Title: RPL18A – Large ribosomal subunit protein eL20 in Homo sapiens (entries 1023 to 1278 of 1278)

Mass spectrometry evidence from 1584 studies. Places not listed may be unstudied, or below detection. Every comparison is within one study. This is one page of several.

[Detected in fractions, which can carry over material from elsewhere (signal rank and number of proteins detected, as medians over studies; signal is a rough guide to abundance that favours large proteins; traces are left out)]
- U2OS cells, nucleus — rank 410 of 2300 (2 studies, 170 to 640)
- PLB-985 cells, extracellular vesicles (Homo sapiens with Aspergillus fumigatus) — rank 330 of 1500 (1 study)
- OMM2.5 cells, extracellular vesicles — rank 340 of 1600 (1 study)
- PLB-985 cells, extracellular vesicles — rank 340 of 1500 (1 study)
- A549 cells, early endosomes (Homo sapiens with Influenza A virus) — rank 740 of 7400 (1 study)
- KM12L4a cells, culture medium — rank 460 of 2700 (1 study)
- HCT116 cells, mitochondria — rank 460 of 2700 (1 study)
- BEAS-2B cells, cytoplasm — rank 550 of 3800 (1 study)
- LoVo cells, extracellular vesicles — rank 400 of 2000 (1 study)
- Huh7 cells, nucleus — rank 600 of 4200 (1 study)
- iPSC-derived astrocytes, extracellular vesicles — rank 550 of 3600 (1 study)
- cingulate gyrus, sarkosyl-insoluble fraction — rank 310 of 1100 (1 study)
- frontal cortex, sarkosyl-insoluble fraction — rank 430 of 2100 (1 study)
- HAP1 cells, nucleus — rank 460 of 2400 (1 study)
- lung, extracellular vesicles — rank 400 of 1800 (1 study)
- iPSC-derived cortical neurons, insoluble fraction — rank 540 of 3200 (1 study)
- fibroblasts, nucleus — rank 770 of 6600 (1 study)
- NB-EBC1 cells, plasma membrane — rank 670 of 5000 (1 study)
- RPE1 cells, DNA-protein cross-links — rank 450 of 2200 (1 study)
- iPSC-derived motor neurons, synaptosomes — rank 550 of 3300 (1 study)
- pancreatic cancer cells, culture medium — rank 350 of 1300 (1 study)
- HF-TERT fibroblasts, cell surface (Homo sapiens with human cytomegalovirus) — rank 400 of 1700 (1 study)
- foreskin fibroblasts, nucleus — rank 650 of 4500 (1 study)
- AGS cells, extracellular vesicles — rank 380 of 1400 (1 study)
- fibroblasts, nucleus (Homo sapiens with Murine respirovirus) — rank 830 of 6600 (1 study)
- Caco-2 cells, culture medium — rank 460 of 2000 (1 study)
- HUVEC, extracellular matrix deposit — rank 430 of 1700 (1 study)
- H1299 cells, nuclear inclusions — rank 610 of 3300 (1 study)
- HEK293 cells, culture medium — rank 540 of 2500 (1 study)
- cancer-associated fibroblasts, culture medium — rank 680 of 4100 (1 study)
- MDA-MB-231 cells, sheddome supernatant — rank 490 of 2100 (1 study)
- trophectoderm stem cells, nanovesicles — rank 500 of 2100 (1 study)
- keratinocytes, integrin adhesion complexes — rank 420 of 1500 (1 study)
- colorectal cancer cell lines, culture medium — rank 700 of 4100 (1 study)
- pancreatic cancer cell lines, culture medium — rank 710 of 4100 (1 study)
- K562 cells, lysosomal insoluble fraction — rank 670 of 3600 (1 study)
- lung, soluble fraction — rank 550 of 2300 (1 study)
- MCF10A cells, extracellular vesicles — rank 520 of 2100 (1 study)
- kidney tubulointerstitium, extracellular matrix-enriched fraction — rank 450 of 1500 (1 study)
- breast adipose tissue, extracellular vesicles — rank 550 of 2300 (1 study)
- SEM cells, cell surface — rank 560 of 2400 (1 study)
- liver, RIPA-soluble fraction — rank 550 of 2200 (1 study)
- SH-SY5Y cells, extracellular neuromelanin-like granules — rank 510 of 1900 (1 study)
- fetal cortex cerebroids, insoluble extracellular matrix fraction — rank 590 of 2500 (1 study)
- Expi293F cells, extracellular vesicles — rank 630 of 2900 (1 study)
- HEK293 cells, soluble fraction — rank 800 of 4200 (1 study)
- PC-3 cells, extracellular vesicles — rank 740 of 3600 (1 study)
- BEAS-2B cells, nucleus — rank 750 of 3600 (1 study)
- HAP1 cells, mitochondria — rank 660 of 2700 (1 study)
- KG-1a cells, SMA-resistant membranes — rank 660 of 2700 (1 study)
- K562 cells, NP-40-soluble fraction — rank 940 of 5400 (1 study)
- angular gyrus, sarkosyl-insoluble fraction — rank 1100 of 7500 (1 study)
- pancreatic stellate cells, culture medium — rank 610 of 2100 (1 study)
- lung cancer cell lines, culture medium — rank 860 of 4100 (1 study)
- bronchial epithelial cells, mucus — rank 850 of 4000 (1 study)
- spinal cord, synaptoneurosomes — rank 1000 of 5500 (1 study)
- K562 cells, mitochondria — rank 780 of 3100 (1 study)
- DOK cells, migrasomes — rank 670 of 2300 (1 study)
- MIA PaCa-2 cells, membranes — rank 680 of 2300 (1 study)
- HBEC34-KT cells, culture medium — rank 1000 of 5000 (1 study)
- ASC52telo cells, extracellular vesicles — rank 920 of 3700 (1 study)
- NCI-H358 cells in decellularized lung scaffold, extracellular matrix extract (Homo sapiens with Rattus norvegicus) — rank 850 of 3000 (1 study)
- HEK293T cells, mitochondria — rank 830 of 2800 (3 studies, 780 to 830)
- pancreatic cancer cell lines, nucleus — rank 840 of 2800 (1 study)
- nasal epithelial cells, mucus — rank 1100 of 4000 (1 study)
- A549 cells, late endosomes (Homo sapiens with Influenza A virus) — rank 1500 of 7200 (1 study)
- retina, lysis buffer extract — rank 1200 of 4400 (1 study)
- cerebral cortex, synaptoneurosomes — rank 1500 of 5400 (1 study)
- fibroblasts, cytosol — rank 1700 of 6100 (1 study)
- naive pluripotent stem cells, chromatin — rank 1600 of 5600 (1 study)
- fibroblasts, cytosol (Homo sapiens with Murine respirovirus) — rank 1800 of 5900 (1 study)

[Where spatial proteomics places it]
- ribosome — U2OS cells, THP-1 cells, iNeurons, CFBE41o- cells
- nucleus (UniProt gives cytoplasm) — NCI-H1568 cells, NCI-H1975 cells, NCI-H2009 cells, NCI-H727 cells, MRC-5 cells, fibroblasts

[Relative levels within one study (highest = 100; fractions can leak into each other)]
- thyroid cancer cells 100, pleura cancer cell lines 91, kidney cancer cell lines 77, upper aerodigestive tract cancer cell lines 77, down to autonomic ganglia cancer cell lines 38
- BEL-1 cells cell surface 100, KOPN-8 cells cell surface 68, RS4;11 cells cell surface 63, EBV B lymphoblastoid cells cell surface 57, down to SEM cells cell surface 12
- SD-1 cells 100, HL-60 cells 99, MOLM-13 cells 81, EOL-1 cells 78, down to SET-2 cells 47
- PL45 cells 100, MIA PaCa-2 cells 68, Hs 766T cells 67, AsPC-1 cells 49
- fractions of trophectoderm stem cells: nanovesicles 100, extracellular vesicles 55, whole 30
- stromal vascular fraction 100, adipocytes 52, white adipose tissue 45
- PLC/PRF/5 cells 100, HLF cells 91, HuH-6 cells 87, HepG2 cells 87, down to SNU-387 cells 41
- PLC/PRF/5 cells 100, HLF cells 90, Huh-6 cells 87, HepG2 cells 87, down to SNU-387 cells 41
- pancreatic stellate cells 100, PANC-1 and stellate cell co-culture 8, PANC-1 cells 8
- pancreatic stellate cells 100, PANC-1 cells 19, PANC-1 and stellate cell co-culture 16
- bone marrow reticulocytes 100, reticulocytes 6
- fractions of HEK293T cells: microsomes 100, whole 18, REEP5-positive ER membrane vesicles 14
- fractions of HEK293T cells: microsomes 100, SEC61b-positive ER membrane vesicles 19, whole 14
- fractions of MDA-MB-231 cells: small extracellular vesicles 100, blebbisomes 91, motile vesicles 63, large extracellular vesicles 39

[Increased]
- PeS-9 (4 µM, 48 h) vs DMSO vehicle, in human 22Rv1 prostate cancer cells: 1.8× (n=3)
- 22Rv1 prostate cancer cells vs benign RWPE-1 cells, both in MEM, in human 22Rv1 prostate cancer cells vs human RWPE-1 benign prostate epithelial cells: 4.7× (n=3)
- EBV infection (2 days) vs uninfected, in primary B cells isolated from human peripheral blood and cultured: 1.4× (n=3)
- EBV infection (4 days) vs uninfected, in primary B cells isolated from human peripheral blood and cultured: 1.7× (n=3)
- EBV infection (7 days) vs uninfected, in primary B cells isolated from human peripheral blood and cultured: 1.6× (n=3)
- EBV infection (14 days) vs uninfected, in primary B cells isolated from human peripheral blood and cultured: 1.5× (n=3)
- EBV infection (28 days) vs uninfected, in primary B cells isolated from human peripheral blood and cultured: 1.3× (n=3)
- bone marrow (immature) reticulocytes vs circulating reticulocytes, in human bone marrow reticulocytes vs human circulating reticulocytes isolated from peripheral blood: 12× (n=4)
- development group (neonates and infants) vs children and adults, in brain microvessels isolated from post-mortem human cortex: 1.6× (n=10)
- 12 h after BCR stimulation vs before stimulation, in primary chronic lymphocytic leukemia B cells from peripheral blood of patients, cultured ex vivo: 2.1× (n=6)
- 24 h after BCR stimulation vs before stimulation, in primary chronic lymphocytic leukemia B cells from peripheral blood of patients, cultured ex vivo: 1.8× (n=6)
- 48 h after BCR stimulation vs before stimulation, in primary chronic lymphocytic leukemia B cells from peripheral blood of patients, cultured ex vivo: 4.9× (n=6)
- 96 h after BCR stimulation vs before stimulation, in primary chronic lymphocytic leukemia B cells from peripheral blood of patients, cultured ex vivo: 4.5× (n=6)
- Barrett's esophagus vs normal esophagus, in esophageal biopsies from humans: 2.7× (n=5)
- HNF4A DNA-binding domain deletion vs wild type, at day 16, in immature hepatocytes (day 16 of differentiation) derived from human embryonic stem cells: 2.5× (n=4)
- MERS-CoV infection (24 h) vs mock, in human Huh7 hepatoma cells: 1.5× (n=3)
- JC polyomavirus infection (day 14) vs mock infection, in small extracellular vesicles from the supernatant of human iPSC-derived astrocytes: 2.5× (n=4)
- JC polyomavirus infection (day 21) vs mock infection, in small extracellular vesicles from the supernatant of human iPSC-derived astrocytes: 3.1× (n=4)
- severe alcohol-related hepatitis vs healthy liver, in RIPA-insoluble protein fraction of human liver tissue: 3× (n=11)
- LNCaP prostate cancer cells vs benign RWPE-1 cells, both in MEM, in human LNCaP prostate cancer cells vs human RWPE-1 benign prostate epithelial cells: 4× (n=3)
- M2 macrophages vs monocytes, in monocyte-derived myeloid cells from healthy human blood donors vs monocytes from healthy human blood donors: 1.7× (n=3)
- CPYPP (10 µM, 24 h) vs untreated, in human MDA-MB-435 cells: 2.2× (n=2)
- formalin-fixed paraffin-embedded vs fresh frozen preservation, in WHO grade I meningioma tumour tissue from patients: 2× (n=8)
- SHP099 vs DMSO, in conditioned medium of human pancreatic stellate cells: 1.6× (n=3)
- PC3 prostate cancer cells vs benign RWPE-1 cells, both in MEM, in human PC3 prostate cancer cells vs human RWPE-1 benign prostate epithelial cells: 3.9× (n=3)
- 12 h after enzymatic dissociation vs undissociated monolayer, in human induced pluripotent stem cell-derived retinal pigment epithelium monolayers: 1.3× (n=3)
- 48 h after enzymatic dissociation vs undissociated monolayer, in human induced pluripotent stem cell-derived retinal pigment epithelium monolayers: 1.5× (n=3)
- formic acid vs water resuspension of the pellet, in proteinase K-resistant amyloid-enriched pellet from human RT4 bladder cancer cells: 3.2× (n=3)
- Semliki Forest virus infection vs mock, in human THP-1 cells: 1.5× (n=4)
- type B3 thymoma vs type A thymoma, in human thymus tissue: 2× (n=5)
- DYRK1A knockdown (doxycycline 72 h) vs same cells without doxycycline, in human U251 glioblastoma cells carrying doxycycline-inducible shRNA: 1.6× (n=3)

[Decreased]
- term vs second trimester gestation, in extracellular vesicles isolated from human amniotic fluid: 2.7× (n=6)
- HIV-1 and SARS-CoV-2 co-infection vs mock, in primary human brain astrocytes cultured from healthy cortical tissue: 1.4× (n=3)
- prototypic OROV BeAn infection vs mock, in brain organoids derived from human induced pluripotent stem cells: 2.6× (n=3)
- novel reassortant OROV infection vs mock, in brain organoids derived from human induced pluripotent stem cells: 2.1× (n=3)
- BT-549 triple-negative breast cancer cells vs non-tumorigenic MCF-10A cells, in human BT-549 breast cancer cells vs human MCF-10A breast epithelial cells: 1.5× (n=9)
- TWS119 (7 µmol/L) vs DMSO, in chronically stimulated human primary CD8+ T cells expanded in culture: 5.8× (n=3)
- day 25 vs day 0 of differentiation, in human cerebral organoids derived from stem cells: 1.3× (n=4)
- day 43 vs day 0 of differentiation, in human cerebral organoids derived from stem cells: 1.7× (n=4)
- day 70 vs day 0 of differentiation, in human cerebral organoids derived from stem cells: 1.8× (n=4)
- day 120 vs day 0 of differentiation, in human cerebral organoids derived from stem cells: 1.8× (n=4)
- L37AY40A mutant anastellin (30 µM, 24 h) vs untreated, in conditioned basal media from primary human coronary artery smooth muscle cells: quantified only in control (n=3)
- FBL knockdown vs scrambled control, 96 h, in cultured human cells: 1.4× (n=3)
- 30 days of differentiation vs undifferentiated stem cells, in human neocortex-derived neuroepithelial stem cell cultures: 1.7× (n=3)
- 60 days of differentiation vs undifferentiated stem cells, in human neocortex-derived neuroepithelial stem cell cultures: 1.6× (n=3)
- 90 days of differentiation vs undifferentiated stem cells, in human neocortex-derived neuroepithelial stem cell cultures: 2× (n=3)
- 120 days of differentiation vs undifferentiated stem cells, in human neocortex-derived neuroepithelial stem cell cultures: 1.5× (n=2)
- neoplastic parenchyma vs histologically healthy acinar parenchyma, in microdissected parenchymal regions of pancreas from pancreatic ductal adenocarcinoma patients: 2× (n=9)
- heat shock vs control, in crude chromatin fraction of human HEK293 cells: 1.7× (n=3)
- chronic heat stress 39 °C for 4 days vs 37 °C, wild type, in human HEK293T cells: 1.5× (n=3)
- chronic heat stress 39 °C for 4 days vs 37 °C, Hsp90α knockout, in human HEK293T cells: 1.6× (n=3)
- day 12 of hepatogenic differentiation vs day 0 undifferentiated, in human induced pluripotent stem cells undergoing hepatogenic differentiation: 1.9× (n=4)
- day 12 of HC3X differentiation vs day 0 undifferentiated, in human induced pluripotent stem cells undergoing hepatogenic differentiation: 2.4× (n=4)
- day 20 of HC3X differentiation vs day 0 undifferentiated, in human induced pluripotent stem cells undergoing hepatogenic differentiation: 2.4× (n=4)
- LYN knockout vs wild type, in secreted proteins in serum-free conditioned medium of human HS-5 bone marrow stromal cells: quantified only in LYN WT (n=3)
- poliovirus (3 h) vs mock, in polysomes isolated from human Huh7 cells: 2.2× (n=3)
- poliovirus (4 h) vs mock, in polysomes isolated from human Huh7 cells: 2.3× (n=3)
- day 7 vs day 0 of differentiation, in human imBMEP-A immortalized bone marrow erythroid progenitor cells: 2.4× (n=8)
- induced hepatocytes vs iPSCs, both control, in induced hepatocytes differentiated from human iPSCs in culture vs human induced pluripotent stem cells: 1.8× (n=5)
- Ngn2-induced neurons (18 days) vs hiPSCs, in human hiPSC-derived Ngn2-induced neurons vs human hiPSCs: 1.9× (n=2)
- differentiation time point 10 vs time point 1, in human iPSC-derived NGN2-induced glutamatergic neurons: 2.2× (n=2)
- day 4 vs day 0 of neuronal differentiation, in H9 human embryonic stem cells differentiating into induced neurons by NGN2 induction: 1.5× (n=2)
- day 6 vs day 0 of neuronal differentiation, in H9 human embryonic stem cells differentiating into induced neurons by NGN2 induction: 1.8× (n=2)
- day 8 vs day 0 of neuronal differentiation, in H9 human embryonic stem cells differentiating into induced neurons by NGN2 induction: 1.4× (n=2)
- day 10 vs day 0 of neuronal differentiation, in H9 human embryonic stem cells differentiating into induced neurons by NGN2 induction: 1.6× (n=2)
- day 12 vs day 0 of neuronal differentiation, in H9 human embryonic stem cells differentiating into induced neurons by NGN2 induction: 1.9× (n=2)
- 9 days of differentiation vs undifferentiated iPSCs, in human iPSC-derived NGN2-induced glial-free excitatory neurons (igNeurons) differentiated from iPSCs: 4.3× (n=3)
- day 40 neurons vs undifferentiated iPSCs, in human iPSC-derived NGN2-induced glial-free excitatory neurons (igNeurons) differentiated from iPSCs: 11× (n=3)
- day 7 of neuronal induction vs undifferentiated iPSCs, in human iPSC-derived cells carrying doxycycline-inducible NGN2, cultured feeder-free: 1.8× (n=3)
- day 14 of neuronal induction vs undifferentiated iPSCs, in human iPSC-derived cells carrying doxycycline-inducible NGN2, cultured feeder-free: 1.8× (n=3)
- day 17 of differentiation vs day 0, in human induced pluripotent stem cells differentiated into keratinocytes in culture: 1.6× (n=5)
- day 28 of neuronal differentiation vs undifferentiated iPSCs, in human KOLF2.1J iPSCs differentiated into neurons in culture: 1.9× (n=5)
- day 7 of differentiation vs day 0 iPSCs, in human Ff-I01 iPSCs differentiated into hepatocyte-like cells in 2D culture: 3.2× (n=3)
- day 9 of differentiation vs day 0 iPSCs, in human Ff-I01 iPSCs differentiated into hepatocyte-like cells in 2D culture: 2.6× (n=3)
- day 11 of differentiation vs day 0 iPSCs, in human Ff-I01 iPSCs differentiated into hepatocyte-like cells in 2D culture: 2.1× (n=3)
- day 13 of differentiation vs day 0 iPSCs, in human Ff-I01 iPSCs differentiated into hepatocyte-like cells in 2D culture: 2.3× (n=3); this study has 2 more such comparisons
- apical-out suspension culture vs Matrigel culture, both in differentiation medium for 6 days, in human jejunal enteroids derived from adult stem cells: 2.3× (n=4)
- day 15 of differentiation vs day 0, wild type, in human LUHMES cells differentiated towards neurons in culture: 2.2× (n=3)
- co-culture with neural progenitor cells vs spheroids alone, in human MCF-7 breast cancer cells FACS-sorted from 3D spheroids: 1.4× (n=4)
- palbociclib (7 days) vs DMSO, in serum-containing medium, in human MDA-MB-231 breast cancer cells: 1.5× (n=2)
- palbociclib (7 days) vs DMSO, in serum-free culture medium of human MDA-MB-231 breast cancer cells: 1.7× (n=3)
- MDA-MB-231 triple-negative breast cancer cells vs non-tumorigenic MCF-10A cells, in human MDA-MB-231 breast cancer cells vs human MCF-10A breast epithelial cells: 1.7× (n=9)
- 100 nM crenolanib vs DMSO control, in extracellular vesicles secreted by human MOLM-14 acute myeloid leukemia cells: 3.6× (n=3)
- 10 nM crenolanib plus 50 nM HPI-1 vs DMSO control, in extracellular vesicles secreted by human MOLM-14 acute myeloid leukemia cells: 3.4× (n=3)
- neural progenitor cells vs pluripotent stem cells, in neural progenitor cells differentiated from human induced pluripotent stem cells vs human induced pluripotent stem cells: 2.2× (n=6)
- 3D neurosphere culture vs 2D monolayer culture, in iPSC-derived neural stem cells from human donors: 1.4× (n=5)
- day 21 neural stem cells vs day 0 iPSCs, in 3D neural stem cell spheroids derived from human SBAD2 iPSCs by neural induction vs human SBAD2 induced pluripotent stem cells: 3.2× (n=5)
- pancreatic ductal adenocarcinoma vs normal, in formalin-fixed paraffin-embedded pancreas tissue from people: 2.8× (n=9)
- 500 nM brequinar (7 days) vs DMSO, in human PaTu-8902 pancreatic cancer cells: 1.7× (n=3)
- 5 uM brequinar (7 days) vs DMSO, in human PaTu-8902 pancreatic cancer cells: 2.6× (n=3)
- 5 uM brequinar (24 h) vs DMSO, in human PaTu-8988T pancreatic cancer cells: 1.4× (n=3)
- PDIA1 knockdown vs scrambled control, in human prostate cancer cells: 1.9× (n=5)
- day 8 vs day 0 of neuronal induction, 2D culture, in human ReNcell neural stem cells differentiated into neurons: 1.7× (n=2)
- day 18 vs day 0 of neuronal induction, 2D culture, in human ReNcell neural stem cells differentiated into neurons: 1.6× (n=2)
- differentiated vs undifferentiated, wild type, in human SH-SY5Y neuroblastoma cells: 1.9× (n=3)
- ST8Sia2 siRNA silencing vs transfection reagent alone, both infected with T. cruzi, in human SH-SY5Y neuroblastoma cells infected with Trypanosoma cruzi: 2× (n=3)
- retinoic acid in 10% FBS for 6 days vs undifferentiated, in human SH-SY5Y neuroblastoma cells: 1.6× (n=3)
- retinoic acid then retinoic acid plus TPA in 10% FBS for 6 days vs undifferentiated, in human SH-SY5Y neuroblastoma cells: 1.9× (n=3)
- retinoic acid in 3% FBS for 6 days vs undifferentiated, in human SH-SY5Y neuroblastoma cells: 1.7× (n=3)
- retinoic acid then retinoic acid plus TPA in 3% FBS for 6 days vs undifferentiated, in human SH-SY5Y neuroblastoma cells: 1.7× (n=3)
- 2 days after wounding vs 1 day after wounding, in full-thickness skin biopsies from leg wounds of healthy older adults: 1.4× (n=14)
- periprosthetic joint infection vs non-infectious arthroplasty failure, in sonicate fluid from arthroplasty components removed at revision surgery from people: 1.6× (n=24)
- 8 days vs 0 min of differentiation, in human pluripotent stem cells differentiating into cerebral organoids: 1.5× (n=4)
- FB23-2 (8 µM, 24 h) vs DMSO, in patient-derived SU-DIPGXIII diffuse midline glioma cells: 1.5× (n=3)
- oxaliplatin vs untreated, both with OGT knockdown, in human SW620 colorectal cancer cells: 4.6× (n=3)
- TNF plus cycloheximide (24 h) vs before treatment, in culture supernatant of human THP-1 cells: 1.5× (n=4)
- DON vs untreated, in human U1 promonocytic cells latently infected with HIV-1: 1.4× (n=3)
- DON plus prostratin vs untreated, in human U1 promonocytic cells latently infected with HIV-1: 1.4× (n=3)
- temozolomide for 6 days vs untreated, in human U251 glioblastoma cells under continuous temozolomide treatment: 1.7× (n=5)
- U266 EVs vs MM.1s EVs, in extracellular vesicles from human U266 multiple myeloma cells vs extracellular vesicles from human MM.1s multiple myeloma cells: 1.8× (n=3)
- TNF plus Smac mimetic plus IDN-6556 (3 h) vs untreated, in culture supernatant of human U937 cells: 1.9× (n=4)
- IDN-6556 added to TNF plus Smac mimetic (3 h), in culture supernatant of human U937 cells: 1.7× (n=4)
- TNF plus Smac mimetic plus IDN-6556 (7 h) vs untreated, in culture supernatant of human U937 cells: 2.1× (n=4)
- DON vs untreated, in human U937 promonocytic cells: 1.4× (n=3)
- DON plus prostratin vs untreated, in human U937 promonocytic cells: 1.3× (n=3)
- reconditioning with whole blood vs decellularized, in tissue-engineered human veins: 1.3× (n=15)
- aging vs control, in human WI-38 fibroblast cells: 1.4×
- miR-141 overexpression vs scrambled control, in human WPMY-1 prostate stromal cells: 1.7× (n=3)

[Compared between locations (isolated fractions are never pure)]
- late vs early endosomes, infected without amphotericin B, in Homo sapiens A549 cells: 2.2× lower (n=3)
- adipocyte-fraction EVs vs stromal vascular fraction EVs, in Homo sapiens extracellular vesicles: 3.8× higher (n=11)
- primary adipocytes vs stromal vascular fraction, in Homo sapiens: 1.9× lower (n=7)
- blood outgrowth endothelial cells vs umbilical vein endothelial cells, both untreated, in Homo sapiens: 2× higher (n=3)
- density fraction 7 (mitochondria-enriched EVs) vs fraction 4 (endo-lysosomal-enriched EVs), in extracellular vesicles isolated by density gradient from postmortem brain tissue of individuals with Alzheimer's disease: 1.6× higher (n=8)
- density fraction 8 vs fraction 1, in extracellular vesicles isolated by density gradient from postmortem brain tissue of individuals with Alzheimer's disease: 4.2× higher (n=5)
- P1 subpopulation vs unfractionated bulk sEVs, in Homo sapiens cardiac progenitor cells extracellular vesicles: 2.8× lower (n=4)
- P1 vs P2 subpopulation, in small extracellular vesicles from human cardiac progenitor cell cultures, SEC-separated: 2.4× lower (n=4)
- nucleus vs cytosol, resting cells, in Homo sapiens CD4+ T cells: 1.9× lower (n=3)
- membrane/organelle fraction vs cytosol, resting cells, in Homo sapiens CD4+ T cells: 2× lower (n=3)
- isolated cerebral vessels vs bulk cortical tissue, in cortical brain tissue of healthy adult humans: 3.1× higher (n=4)
- nucleus vs cytoplasm in mock-infected cells, in Homo sapiens cultured cells: 2.4× higher (n=4)
- exomeres vs extracellular vesicle pellet, 2D culture, in conditioned medium of human DiFi colorectal cancer cells: 6.4× lower (n=3)
- supermeres vs extracellular vesicle pellet, 2D culture, in conditioned medium of human DiFi colorectal cancer cells: quantified only in EV pellet 2D (n=3)
- exomeres vs extracellular vesicle pellet, 3D culture, in conditioned medium of human DiFi colorectal cancer cells: quantified only in EV pellet 3D (n=3)
- supermeres vs extracellular vesicle pellet, 3D culture, in conditioned medium of human DiFi colorectal cancer cells: quantified only in EV pellet 3D (n=3)
- non-vesicular fraction vs small EVs, in conditioned medium of human DiFi colorectal cancer cells grown in a 3D hollow-fiber bioreactor: quantified only in Non-vesicular (n=4)
- nuclear fraction vs cytoplasmic fraction, in Homo sapiens HEK293F cells: 2× lower (n=4)
- microsomes vs cell lysate, in human HEK293T cells expressing cleavable epitope-tagged REEP5: 5.3× higher (n=3)
- microsomes vs cell lysate, in human HEK293T cells expressing cleavable epitope-tagged SEC61b: 7.1× higher (n=3)
- KURAMOCHI vs NIHOVCAR3 cells, in Homo sapiens: 1.5× lower (n=6)
- low-density vs normal-density neutrophils, both from G-CSF-treated donors, in Homo sapiens: 2.2× higher (n=6)
- low-density vs normal-density neutrophils, both after surgery, in Homo sapiens: 3.9× higher (n=4)
- extracellular vesicle fraction vs soluble factor fraction, in serum-free conditioned medium of human MRC5 lung fibroblasts: 3× higher (n=5)
- nucleus vs whole cell input, in human neural stem cells: 1.7× lower (n=4)
- nucleus vs cytosol, in human neural stem cells: 1.7× lower (n=4)
- islets vs exocrine tissue, non-pregnant, in Homo sapiens: 2.4× lower (n=6)
- stroma vs tumor epithelium, in Homo sapiens: 2.1× lower (n=15)
- PC3 vs 22RV1 cells, both vehicle controls in full medium, in Homo sapiens: 3.7× higher (n=2)
- skull vs pelvis, in Homo sapiens: 1.6× lower (n=15)
- small extracellular vesicles vs cell lysate, in human SW480 colorectal cancer cells: 5.4× lower (n=3)
- large extracellular vesicles vs cell lysate, in human SW480 colorectal cancer cells: 4.5× lower (n=3)
- small extracellular vesicles vs cell lysate, in human SW620 colorectal cancer cells: 90× lower (n=3)
- large extracellular vesicles vs cell lysate, in human SW620 colorectal cancer cells: 6.2× lower (n=3)
- fibroblast-like synoviocytes vs mesenchymal stromal cells, in Homo sapiens: 1.6× lower (n=5)
- extruded nanovesicles vs whole cell lysate, in Homo sapiens trophectoderm stem cells: 2.8× higher (n=5)
- visceral vs subcutaneous adipose tissue, in Homo sapiens: 1.6× higher (n=32)
- whole adipose tissue vs stromal vascular fraction, in Homo sapiens: 2.1× lower (n=7)

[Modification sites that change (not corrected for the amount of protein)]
- S123 phosphorylation (Q02543): 500 nM HSND80 (4 h) vs DMSO, in human MDA-MB-231 breast cancer cells: 1.6× higher (n=4)
- S123 phosphorylation (Q02543): cisplatin for 24 h vs untreated, V5 control cells, in human OVCAR5 ovarian cancer cells: 2.9× lower (n=4)
- S123 phosphorylation (Q02543): cisplatin for 24 h vs untreated, V5-CT45 cells, in human OVCAR5 ovarian cancer cells: 3.9× lower (n=4)
- S123 phosphorylation (Q02543): vvDD-IL2 vaccinia virus infection vs mock, in human PANC-1 pancreatic carcinoma cells: 1.6× lower (n=4)
- S123 phosphorylation (Q02543): USP7 inhibitor (2 h) vs untreated, in human retinal pigment epithelial cells: 1.4× higher (n=3)
- S123 phosphorylation (Q02543): USP7 inhibitor (4 h) vs untreated, in human retinal pigment epithelial cells: 2.5× higher (n=2)
- S123 phosphorylation (Q02543): kinase-dead DYRK1A(K188R)-SFB vs wild-type DYRK1A-SFB overexpression, in human RPE-1 retinal pigment epithelial cells: 1.4× lower (n=4)
- S123 phosphorylation (Q02543): LB-100 (4 µM, 12 h) vs untreated, in human SW-480 colorectal adenocarcinoma cells: 1.8× higher (n=4)
- S135 phosphorylation (Q02543): vvDD-IL2 vaccinia virus infection vs mock, in human PANC-1 pancreatic carcinoma cells: 1.5× lower (n=4)
- S71 phosphorylation (Q02543): z-VAD-FMK added to carfilzomib vs carfilzomib alone, in human MM.1S multiple myeloma cells: 1.7× lower (n=3)
- S71 phosphorylation (Q02543): USP7 inhibitor (2 h) vs untreated, in human retinal pigment epithelial cells: 1.6× lower (n=3)
- S71 phosphorylation (Q02543): USP7 inhibitor (4 h) vs untreated, in human retinal pigment epithelial cells: 1.6× lower (n=2)
- T24 phosphorylation (Q02543): kinase-dead DYRK1A(K188R)-SFB vs wild-type DYRK1A-SFB overexpression, in human RPE-1 retinal pigment epithelial cells: 1.8× lower (n=4)